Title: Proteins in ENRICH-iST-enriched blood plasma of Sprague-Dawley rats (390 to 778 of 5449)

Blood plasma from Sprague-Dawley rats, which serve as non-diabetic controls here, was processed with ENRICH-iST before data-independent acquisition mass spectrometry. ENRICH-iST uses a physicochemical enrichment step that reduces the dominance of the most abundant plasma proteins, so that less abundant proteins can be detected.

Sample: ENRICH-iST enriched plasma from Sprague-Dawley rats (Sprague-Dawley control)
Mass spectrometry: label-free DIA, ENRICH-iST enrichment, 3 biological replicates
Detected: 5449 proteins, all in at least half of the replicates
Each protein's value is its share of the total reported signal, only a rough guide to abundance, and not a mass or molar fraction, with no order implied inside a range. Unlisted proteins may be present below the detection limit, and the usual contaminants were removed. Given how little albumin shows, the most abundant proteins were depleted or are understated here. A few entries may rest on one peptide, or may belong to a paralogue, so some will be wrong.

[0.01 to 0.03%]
symbol,protein id,protein
AABR07065814.2,F1LZ11,Ig-like domain-containing protein
AABR07065823.2,D3ZC54,Ig-like domain-containing protein
Abracl,D3ZSL2,Costars family protein ABRACL
Acat1,P17764,"Acetyl-CoA acetyltransferase, mitochondrial"
Aco2,Q9ER34,"Aconitate hydratase, mitochondrial"
Actn3,Q8R4I6,Actinin alpha 3
Actr2,Q5M7U6,Actin-related protein 2
Actr3,Q4V7C7,Actin-related protein 3
Adamtsl4,Q4FZU4,ADAMTS-like protein 4
Add3,Q62847,Gamma-adducin
Albfm1,F7FAY5,Similar to alpha-fetoprotein
Aldh2,P11884,"Aldehyde dehydrogenase, mitochondrial"
Aldh9a1,Q9JLJ3,4-trimethylaminobutyraldehyde dehydrogenase
Angpt1,O35460,Angiopoietin-1
Angptl3,F7FHP0,Angiopoietin-like 3
Ano6,A0A8I6AA94,Anoctamin
Anxa11,F7FLB7,Annexin
Ap3s1,A0A8I6AKR4,Adaptor related protein complex 3 subunit sigma 1
Arhgap1,A0A0G2JYR5,Rho GTPase activating protein 1
Arhgap18,F1LXP8,Rho GTPase activating protein 18
Arhgdib,Q5M860,Rho GDP dissociation inhibitor beta
Arpc5,Q4KLF8,Actin-related protein 2/3 complex subunit 5
Arrb2,P29067,Beta-arrestin-2
Asap1,Q1AAU6,"Arf-GAP with SH3 domain, ANK repeat and PH domain-containing protein 1"
Atp2a2,P11507,Sarcoplasmic/endoplasmic reticulum calcium ATPase 2
Atp5mg,Q6PDU7,"ATP synthase F(0) complex subunit g, mitochondrial"
Atp5pd,P31399,"ATP synthase peripheral stalk subunit d, mitochondrial"
Atp5pf,P21571,"ATP synthase peripheral stalk subunit F6, mitochondrial"
Bsg,P26453,Basigin
C1r,B5DEH7,C1r protein
C1rl,Q6IE64,Complement C1r subcomponent-like protein
C4bpb,Q63515,C4b-binding protein beta chain
Calu,O35783,Calumenin
Cass4,F1M0F6,Cas scaffold protein family member 4
Ccdc80,Q6QD51,Coiled-coil domain-containing protein 80
Ccs,Q9JK72,Copper chaperone for superoxide dismutase
Cct2,Q5XIM9,T-complex protein 1 subunit beta
Cct8,D4ACB8,T-complex protein 1 subunit theta
Cd47,P97829,Leukocyte surface antigen CD47
Cd84,F1M0B5,CD84 molecule
Cdc42,Q8CFN2,Cell division control protein 42 homolog
Cdh5,A0A0G2K0I6,Cadherin 5
Cdv3,Q5XIM5,Protein CDV3 homolog
Chmp2a,B2RZB5,Charged multivesicular body protein 2A
Chmp4b,A0A8I5ZP83,Charged multivesicular body protein 4B
Ckb,P07335,Creatine kinase B-type
Clec11a,O88201,C-type lectin domain family 11 member A
Clec1b,D3ZJD8,C-type lectin domain family 1 member B
Clip2,O55156,CAP-Gly domain-containing linker protein 2
Col18a1,A0A8I6GLR1,Collagen type XVIII alpha 1 chain
Col3a1,P13941,Collagen alpha-1(III) chain
Coro1c,A0A8I6ANC4,Coronin
Cotl1,B0BNA5,Coactosin-like protein
Cox7a2,P35171,"Cytochrome c oxidase subunit 7A2, mitochondrial"
Cox7c,P80432,"Cytochrome c oxidase subunit 7C, mitochondrial"
Cr1l,Q63135,Complement component receptor 1-like protein
Crk,Q63768,Adapter molecule crk
Crkl,Q5U2U2,Crk-like protein
Cs,Q8VHF5,"Citrate synthase, mitochondrial"
Csk,P32577,Tyrosine-protein kinase CSK
Cyb5a,P00173,Cytochrome b5
Daam1,A0A8I6GM04,Dishevelled associated activator of morphogenesis 1
Diaph1,F1M775,Protein diaphanous homolog 1
Dlgap4,P97839,Disks large-associated protein 4
Dnm1l,O35303,Dynamin-1-like protein
Dok1,Q4QQV2,Docking protein 1
Eef1b2,A6IPG1,Elongation factor 1-beta
Eef1d,Q68FR9,Elongation factor 1-delta
Eef2,P05197,Elongation factor 2
Efemp1,O35568,EGF-containing fibulin-like extracellular matrix protein 1
Egfr,G3V6K6,Receptor protein-tyrosine kinase
Eif2s1,P68101,Eukaryotic translation initiation factor 2 subunit 1
Eif3e,Q641X8,Eukaryotic translation initiation factor 3 subunit E
Eif4a2,Q5RKI1,Eukaryotic initiation factor 4A-II
Emilin1,D3Z9E1,Elastin microfibril interfacer 1
Enpp2,Q64610,Autotaxin
ENSRNOG00000062853,A0A8I6ACJ3,Ig-like domain-containing protein
ENSRNOG00000063277,A0A8I6A0F4,Ig-like domain-containing protein
ENSRNOG00000063672,A0A8I5ZLW9,Ig-like domain-containing protein
ENSRNOG00000064582,A0A8I6AVW1,Ig-like domain-containing protein
ENSRNOG00000064886,A0A8I6A2J1,Ig-like domain-containing protein
ENSRNOG00000065670,A0A8I6A9W1,Ig-like domain-containing protein
ENSRNOG00000066406,A0A8I6AI41,Ig-like domain-containing protein
ENSRNOG00000067551,A0A8I6AIU4,Ig-like domain-containing protein
ENSRNOG00000070816,A0A8I6G7J3,Ig-like domain-containing protein
Eprs1,A0A8I6GJ92,Glutamyl-prolyl-tRNA synthetase
Erp29,P52555,Endoplasmic reticulum resident protein 29
Etf1,Q5U2Q7,Eukaryotic peptide chain release factor subunit 1
Etfb,Q68FU3,Electron transfer flavoprotein subunit beta
Exoc3l4,B2GUV9,Exocyst complex component 3-like 4
F7,Q8K3U6,Coagulation factor VII
Fcrl1,A0A8I6ASK6,Fc receptor-like 1
Fhod1,A0A0G2JZ38,Formin homology 2 domain containing 1
Fkbp2,A0A8I6GH88,peptidylprolyl isomerase
Fnbp1l,Q2HWF0,Formin-binding protein 1-like
G6pdx,P05370,Glucose-6-phosphate 1-dehydrogenase
Galnt2,A0A8I6AU26,Polypeptide N-acetylgalactosaminyltransferase
Ghr,P16310,Growth hormone receptor
Gipc1,Q9Z254,PDZ domain-containing protein GIPC1
Glud1,P10860,"Glutamate dehydrogenase 1, mitochondrial"
Gnptg,B0BNH1,N-acetylglucosamine-1-phosphate transferase subunit gamma
Gpx1,P04041,Glutathione peroxidase 1
Habp2,Q6L711,Factor VII-activating protease
Hck,P50545,Tyrosine-protein kinase HCK
Hcls1,F7F5Q9,Hematopoietic cell specific Lyn substrate 1
Hpcal1,P62749,Hippocalcin-like protein 1
Hsd17b10,O70351,3-hydroxyacyl-CoA dehydrogenase type-2
Idh3a,Q99NA5,"Isocitrate dehydrogenase [NAD] subunit alpha, mitochondrial"
Igfbp6,P35572,Insulin-like growth factor-binding protein 6
Igkvl-ps2,A0A8I6GD94,Ig-like domain-containing protein
Il1rap,Q63621,Interleukin-1 receptor accessory protein
Inf2,E9PT22,Inverted formin 2
Ist1,Q568Z6,IST1 homolog
Itga2,A0A0G2K470,Integrin subunit alpha 2
Itgb2,B2RYB8,Integrin beta
Itpr1,P29994,"Inositol 1,4,5-trisphosphate-gated calcium channel ITPR1"
Kctd12,A0A8I5Y7I2,Potassium channel tetramerization domain containing 12
Kif5b,Q2PQA9,Kinesin-1 heavy chain
Klc1,P37285,Kinesin light chain 1
Kras,P08644,GTPase KRas
Lamp2,P17046,Lysosome-associated membrane glycoprotein 2
Lcat,P18424,Phosphatidylcholine-sterol acyltransferase
Lcp1,Q5XI38,Lymphocyte cytosolic protein 1
Lgals3bp,O70513,Galectin-3-binding protein
Lims1,A0A8I6A6W3,LIM and senescent cell antigen-like-containing domain protein
Lipo1,D3ZUQ1,Lipase
LOC100361907,Q5FVP9,Cfh protein
LOC100362738,M0RD14,Pyruvate kinase
Lpcat3,Q5FVN0,Lysophospholipid acyltransferase 5
Lrrc59,Q5RJR8,Leucine-rich repeat-containing protein 59
Ly6g6f,Q6MG56,Lymphocyte antigen 6 complex locus protein G6f
Lyz1,P00697,Lysozyme C-1
Map2k1,Q01986,Dual specificity mitogen-activated protein kinase kinase 1
Mapk1,P63086,Mitogen-activated protein kinase 1
Masp1,Q8CHN8,Mannan-binding lectin serine protease 1
Masp2,Q9JJS8,Mannan-binding lectin serine protease 2
Mdh1,O88989,"Malate dehydrogenase, cytoplasmic"
Mif,P30904,Macrophage migration inhibitory factor
Mmp19,C0M4B0,Matrix metallopeptidase 19
Mt-co2,P00406,Cytochrome c oxidase subunit 2
Mtmr7,A0A8I6AEZ2,phosphatidylinositol-3-phosphatase
Nck2,D4A3M8,Cytoplasmic protein
Ndufb11,D4A7L4,"NADH dehydrogenase [ubiquinone] 1 beta subcomplex subunit 11, mitochondrial"
Nme1,Q05982,Nucleoside diphosphate kinase A
Nsfl1c,O35987,NSFL1 cofactor p47
Nucb1,Q63083,Nucleobindin-1
Ogdh,Q5XI78,2-oxoglutarate dehydrogenase complex component E1
Ogn,D3ZVB7,Osteoglycin
Oxsr1,A0A8I5ZNK2,Serine/threonine-protein kinase OSR1
P11517,P11517,Hemoglobin subunit beta-2
P4hb,P04785,Protein disulfide-isomerase
Pacs1,O88588,Phosphofurin acidic cluster sorting protein 1
Papln,A0A8I5XVK6,"Papilin, proteoglycan-like sulfated glycoprotein"
Pcmt1,P22062,Protein-L-isoaspartate(D-aspartate) O-methyltransferase
Pcolce,O08628,Procollagen C-endopeptidase enhancer 1
Pdcd10,Q6NX65,Programmed cell death protein 10
Pdcd6ip,Q9QZA2,Programmed cell death 6-interacting protein
Pde5a,O54735,"cGMP-specific 3',5'-cyclic phosphodiesterase"
Pdlim5,Q62920,PDZ and LIM domain protein 5
Pfkp,P47860,"ATP-dependent 6-phosphofructokinase, platelet type"
Pgrmc1,P70580,Membrane-associated progesterone receptor component 1
Phb1,P67779,Prohibitin 1
Pla1a,P97535,Phospholipase A1 member A
Plekha2,A0A8I5ZTX1,Pleckstrin homology domain containing A2
Plekho2,A0A8I6APP3,Pleckstrin homology domain containing O2
Pls3,Q63598,Plastin-3
Pltp,E9PSP1,Phospholipid transfer protein
Ppia,P10111,Peptidyl-prolyl cis-trans isomerase A
Ppp1ca,P62138,Serine/threonine-protein phosphatase PP1-alpha catalytic subunit
Ppp1cc,P63088,Serine/threonine-protein phosphatase PP1-gamma catalytic subunit
Ppp1r3d,D3ZZ26,"Protein phosphatase 1, regulatory subunit 3D"
Ppp2r1a,Q5XI34,Protein phosphatase 2 scaffold subunit A alpha
Prdx4,Q9Z0V5,Peroxiredoxin-4
Prdx5,Q9R063,"Peroxiredoxin-5, mitochondrial"
Prkar1a,P09456,cAMP-dependent protein kinase type I-alpha regulatory subunit
Prkar2b,P12369,cAMP-dependent protein kinase type II-beta regulatory subunit
Psap,P10960,Prosaposin
Psme1,Q63797,Proteasome activator complex subunit 1
Ptgir,P43253,Prostacyclin receptor
Ptpn6,P81718,Tyrosine-protein phosphatase non-receptor type 6
Ptprc,P04157,Receptor-type tyrosine-protein phosphatase C
Pttg1ip,Q6P767,Pituitary tumor-transforming gene 1 protein-interacting protein
Rab14,P61107,Ras-related protein Rab-14
Rab1b,P10536,Ras-related protein Rab-1B
Rab2a,P05712,Ras-related protein Rab-2A
Rab6a,Q9WVB1,Ras-related protein Rab-6A
Ralb,P36860,Ras-related protein Ral-B
Ran,P62828,GTP-binding nuclear protein Ran
Reep5,B2RZ37,Receptor expression-enhancing protein 5
RGD1561722,A0A8I5ZPH3,Ig-like domain-containing protein
RGD1563231,M0RCN6,Similar to immunoglobulin kappa-chain VK-1
RGD1564696,A0A8I6G8Z3,Ig-like domain-containing protein
Rgs18,Q4L0E8,Regulator of G-protein signaling 18
Rheb,Q62639,GTP-binding protein Rheb
Rhoa,P61589,Transforming protein RhoA
Rhog,Q32PX6,Ras homolog family member G
Rpn1,P07153,Dolichyl-diphosphooligosaccharide--protein glycosyltransferase subunit 1
RT1-A1,A0A0G2K1E1,"RT1 class Ia, locus A1"
Rtn3,Q6RJR6,Reticulon-3
Sacm1l,Q9ES21,Phosphatidylinositol-3-phosphatase SAC1
Scamp2,A0A8I6GL39,Secretory carrier-associated membrane protein
Septin11,B3GNI6,Septin-11
Serpine2,P07092,Glia-derived nexin
Sfn,G3V9A3,Stratifin
Sike1,Q5FWT9,Suppressor of IKBKE 1
Slain2,G3V6A2,"SLAIN motif family, member 2"
Slc25a24,F7EXY7,Solute carrier family 25 member 24
Slc25a3,P16036,Solute carrier family 25 member 3
Slc44a2,B4F795,Choline transporter-like protein 2
Slmap,P0C219,Sarcolemmal membrane-associated protein
Snap23,O70377,Synaptosomal-associated protein 23
Snap29,Q9Z2P6,Synaptosomal-associated protein 29
Snd1,Q66X93,Staphylococcal nuclease domain-containing protein 1
Sntb1,D3ZWC6,"Syntrophin, beta 1"
Snx3,Q5U211,Sorting nexin-3
Sod2,P07895,"Superoxide dismutase [Mn], mitochondrial"
Sort1,O54861,Sortilin
Specc1,A0A0G2K5D7,Sperm antigen with calponin homology and coiled-coil domains 1
Spp2,Q62740,Secreted phosphoprotein 24
Sri,A0A8I5Y9M9,Sorcin
Stk24,B0LT89,Serine/threonine-protein kinase 24
Strn,P70483,Striatin
Stxbp2,Q62753,Syntaxin-binding protein 2
Taok3,Q53UA7,Serine/threonine-protein kinase TAO3
Tapbp,A0A8I5ZLY7,TAP binding protein
Tbcb,Q1RP74,Tubulin folding cofactor B
Tcn2,Q9R0D6,Transcobalamin-2
Tecr,Q64232,Very-long-chain enoyl-CoA reductase
Tes,Q2LAP6,Testin
Tgfbr3,P26342,Transforming growth factor beta receptor type 3
Tmed2,Q63524,Transmembrane emp24 domain-containing protein 2
Tmem30a,Q6AY41,Cell cycle control protein 50A
Tmx1,A0A8I6A1Z5,Thioredoxin-related transmembrane protein 1
Tnik,A0A0G2K490,TRAF2 and NCK interacting kinase
Tnip1,D3ZHV1,TNFAIP3 interacting protein 1
Tom1l2,A0A8I5ZP70,Target of myb1 like 2 membrane trafficking protein
Tspan9,A0A0G2JY11,Tetraspanin
Twf1,Q5RJR2,Twinfilin-1
Ube2n,Q9EQX9,Ubiquitin-conjugating enzyme E2 N
Unc13d,Q9R189,Protein unc-13 homolog D
Utrn,G3V7L1,Utrophin
Vamp8,Q9WUF4,Vesicle-associated membrane protein 8
Vapa,Q9Z270,Vesicle-associated membrane protein-associated protein A
Vapb,Q9Z269,Vesicle-associated membrane protein-associated protein B
Vat1,Q3MIE4,Synaptic vesicle membrane protein VAT-1 homolog
Vdac1,Q9Z2L0,Non-selective voltage-gated ion channel VDAC1
Vta1,A0A8I6A5Y0,Vesicle trafficking 1
Wars1,Q6P7B0,"Tryptophan--tRNA ligase, cytoplasmic"
Was,M0RBE8,Wiskott-Aldrich syndrome
Wipf1,Q6IN36,WAS/WASL-interacting protein family member 1
Ywhab,P35213,14-3-3 protein beta/alpha
Ywhag,P61983,14-3-3 protein gamma
Ywhaq,P68255,14-3-3 protein theta

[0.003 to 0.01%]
gene,accession,name
AABR07034729.1,A0A0G2K332,Ig-like domain-containing protein
AABR07060971.1,A0A0G2K9Z5,Ig-like domain-containing protein
Abi3bp,A0A8I6AGS4,ABI family member 3 binding protein
Add1,Q63028,Alpha-adducin
Ahsa1,B0BN63,Activator of Hsp90 ATPase activity 1
Ak2,P29410,"Adenylate kinase 2, mitochondrial"
Aldh4a1,P0C2X9,"Delta-1-pyrroline-5-carboxylate dehydrogenase, mitochondrial"
Aldoa,P05065,Fructose-bisphosphate aldolase A
Alox12,F1LQ70,Polyunsaturated fatty acid lipoxygenase ALOX12
Arhgap45,A0A8I5ZKS6,Rho GTPase activating protein 45
Arhgap6,A0A8I6AAE4,Rho GTPase activating protein 6
Arpc1b,O88656,Actin-related protein 2/3 complex subunit 1B
Atp1a1,P06685,Sodium/potassium-transporting ATPase subunit alpha-1
Atp5f1c,P35435,"ATP synthase F(1) complex subunit gamma, mitochondrial"
Atp5po,Q06647,"ATP synthase peripheral stalk subunit OSCP, mitochondrial"
B4galt5,A0A0G2K3K5,"Beta-1,4-galactosyltransferase"
Bgn,P47853,Biglycan
Bpnt2,D4AD37,"Golgi-resident adenosine 3',5'-bisphosphate 3'-phosphatase"
C1qbp,O35796,"Complement component 1 Q subcomponent-binding protein, mitochondrial"
Ca2,P27139,Carbonic anhydrase 2
Cast,P27321,Calpastatin
Cavin1,P85125,Caveolae-associated protein 1
Cct4,Q7TPB1,T-complex protein 1 subunit delta
Cct5,Q68FQ0,T-complex protein 1 subunit epsilon
Cd55,A0A8I5XWT0,CD55 molecule (Cromer blood group)
Cgref1,P97586,Cell growth regulator with EF hand domain protein 1
Chga,P10354,Chromogranin-A
Chrdl1,Q76LD0,Chordin-like protein 1
Ckap5,A0A8I6ALB1,Cytoskeleton associated protein 5
Clint1,A0A8I5Y9G0,Clathrin interactor 1
Cmtm3,B5DFL6,CKLF-like MARVEL transmembrane domain containing 3
Cndp2,Q6Q0N1,Cytosolic non-specific dipeptidase
Ctsa,A0A8I6ARV9,Carboxypeptidase
Ctsb,P00787,Cathepsin B
Cyria,B0BN65,CYFIP related Rac1 interactor A
Dctn2,Q6AYH5,Dynactin subunit 2
Dlat,P08461,"Dihydrolipoyllysine-residue acetyltransferase component of pyruvate dehydrogenase complex, mitochondrial"
Dld,Q6P6R2,"Dihydrolipoyl dehydrogenase, mitochondrial"
Dnajb2,A0A8I6A5U2,DnaJ heat shock protein family (Hsp40) member B2
Dnajc3,Q9R0T3,DnaJ homolog subfamily C member 3
Eef1a1,P62630,Elongation factor 1-alpha 1
Ehd4,Q8R3Z7,EH-domain containing 4
Eif1,F7F4Q4,Eukaryotic translation initiation factor 1
Eif3l,G3V7G9,Eukaryotic translation initiation factor 3 subunit L
Eif4g1,M0RD03,"Eukaryotic translation initiation factor 4 gamma, 1"
ENSRNOG00000062657,A0A8I6G1P7,Ig-like domain-containing protein
ENSRNOG00000063876,A0A8I6ASA2,Ig-like domain-containing protein
ENSRNOG00000065283,M0R7Q2,Ig-like domain-containing protein
ENSRNOG00000067504,A0A8I6G2R9,Ig-like domain-containing protein
ENSRNOG00000070134,A0A8I6GA77,Ig-like domain-containing protein
ENSRNOG00000071049,A0A8I6GC23,Ig-like domain-containing protein
ENSRNOG00000071091,A0A8I6GLJ8,Ig-like domain-containing protein
Fcn1,Q9WTS8,Ficolin-1
Fhl1,Q9WUH4,Four and a half LIM domains protein 1
Fyco1,D3Z9D2,FYVE and coiled-coil domain autophagy adaptor 1
Galnt1,Q10473,Polypeptide N-acetylgalactosaminyltransferase 1
Gmpr,Q9Z244,GMP reductase 1
Gnb1,P54311,Guanine nucleotide-binding protein G(I)/G(S)/G(T) subunit beta-1
Gorasp2,Q9R064,Golgi reassembly-stacking protein 2
Gp1bb,Q9JJM7,Platelet glycoprotein Ib beta chain
Has1,Q8CH93,Hyaluronan synthase 1
Hnrnpk,P61980,Heterogeneous nuclear ribonucleoprotein K
Hspa9,P48721,"Stress-70 protein, mitochondrial"
Hyou1,Q63617,Hypoxia up-regulated protein 1
Icoslg,F1LVL2,Inducible T-cell co-stimulator ligand
Igfbp7,F1M9B2,Insulin-like growth factor binding protein 7
Inhbc,Q9WUK5,Inhibin beta C chain
Irf3,F7EXX5,Interferon regulatory factor 3
Kalrn,P97924,Kalirin
Letm1,Q5XIN6,Mitochondrial proton/calcium exchanger protein
Lpl,Q06000,Lipoprotein lipase
M6pr,Q6AY20,Cation-dependent mannose-6-phosphate receptor
Mavs,Q66HG9,Mitochondrial antiviral-signaling protein
Minpp1,O35217,Multiple inositol polyphosphate phosphatase 1
Mthfd1,P27653,"C-1-tetrahydrofolate synthase, cytoplasmic"
Mtss1,A0A8I6AWT9,MTSS I-BAR domain containing 1
Mylk,D3ZFU9,"Myosin light chain kinase, smooth muscle"
Myo1c,Q63355,Unconventional myosin-Ic
Nceh1,B2GV54,Neutral cholesterol ester hydrolase 1
Ncstn,Q8CGU6,Nicastrin
Npl,Q66H59,N-acetylneuraminate lyase
Npy,P07808,Pro-neuropeptide Y
Nudt5,Q6AY63,ADP-sugar pyrophosphatase
Oxct1,B2GV06,"Succinyl-CoA:3-ketoacid coenzyme A transferase 1, mitochondrial"
Oxr1,Q4V8B0,Oxidation resistance protein 1
Pa2g4,Q6AYD3,Proliferation-associated protein 2G4
Pabpc1,Q9EPH8,Polyadenylate-binding protein 1
Pafah1b1,P63004,Platelet-activating factor acetylhydrolase IB subunit alpha
Panx1,P60570,Pannexin-1
Pcbp2,Q6AYU2,Poly(rC) binding protein 2
Pdhb,P49432,"Pyruvate dehydrogenase E1 component subunit beta, mitochondrial"
Pkhd1l1,D4A9R2,PKHD1 like 1
Pla2g2a,P14423,"Phospholipase A2, membrane associated"
Podxl,Q9WTQ2,Podocalyxin
Ppa1,F7EPH4,inorganic diphosphatase
Ppic,Q6AYQ9,Peptidyl-prolyl cis-trans isomerase
Ppp1r12a,Q10728,Protein phosphatase 1 regulatory subunit 12A
Ppp1r12c,A0A0G2K4R1,Protein phosphatase 1 regulatory subunit
Prdx2,P35704,Peroxiredoxin-2
Prkcq,Q9WTQ0,Protein kinase C theta type
Ptbp1,Q00438,Polypyrimidine tract-binding protein 1
Ptk2b,P70600,Protein-tyrosine kinase 2-beta
Ptpn12,G3V7Q4,Tyrosine-protein phosphatase non-receptor type 12
Rbpms2,B5DFF2,"RNA binding protein, mRNA processing factor 2"
Rgs10,P49806,Regulator of G-protein signaling 10
Rps28,P62859,Small ribosomal subunit protein eS28
Rrbp1,F1M853,Ribosome binding protein 1
RT1-Aw2,P15978,"Class I histocompatibility antigen, Non-RT1.A alpha-1 chain"
S100a6,P05964,Protein S100-A6
Scamp1,P56603,Secretory carrier-associated membrane protein 1
Selenop,P25236,Selenoprotein P
Septin5,Q9JJM9,Septin-5
Slc16a1,P53987,Monocarboxylate transporter 1
Slc3a2,Q794F9,Amino acid transporter heavy chain SLC3A2
Smtn,A0A8I6AH70,Smoothelin
Spcs1,D3ZFK5,Signal peptidase complex subunit 1
Ssr4,Q07984,Translocon-associated protein subunit delta
Stx7,O70257,Syntaxin-7
Svep1,P0C6B8,"Sushi, von Willebrand factor type A, EGF and pentraxin domain-containing protein 1"
Syk,Q64725,Tyrosine-protein kinase SYK
Syncrip,Q7TP47,Heterogeneous nuclear ribonucleoprotein Q
Tcp1,P28480,T-complex protein 1 subunit alpha
Tesc,D3ZTN1,Tescalcin
Thbs4,P49744,Thrombospondin-4
Tmed5,Q6AXN3,Transmembrane emp24 domain-containing protein 5
Tmem123,Q5HZB0,Porimin
Tor1aip1,Q5PQX1,Torsin-1A-interacting protein 1
Trank1,D3ZSG2,Tetratricopeptide repeat and ankyrin repeat containing 1
Tsku,Q6QMY6,Tsukushi
Tspan13/Tspan31,Q5FVL6,Tetraspanin-13
Txndc5,D3ZZC1,protein disulfide-isomerase
Ube2m,A0A8I5ZYZ8,Ubiquitin-conjugating enzyme E2M
Vdac3,Q9R1Z0,Non-selective voltage-gated ion channel VDAC3
Vps26a,Q6AY86,Vacuolar protein sorting-associated protein 26A
Wasf2,Q5FWU0,Wiskott-Aldrich syndrome protein family member
Xpo1,Q80U96,Exportin-1